Malate dehydrogenase (PADG_08054) in Paracoccidioides brasiliensis

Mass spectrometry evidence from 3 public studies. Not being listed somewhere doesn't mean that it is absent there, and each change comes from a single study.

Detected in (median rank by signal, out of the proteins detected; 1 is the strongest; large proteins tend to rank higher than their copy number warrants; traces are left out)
  yeast cells; no. 10 of 1200 (1 study)
  cultured cells; no. 18 of 1000 (2 studies, 15 to 21)

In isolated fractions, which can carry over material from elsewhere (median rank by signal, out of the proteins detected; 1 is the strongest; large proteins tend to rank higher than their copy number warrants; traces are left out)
  cultured cells, extracellular vesicles; no. 170 of 660 (1 study)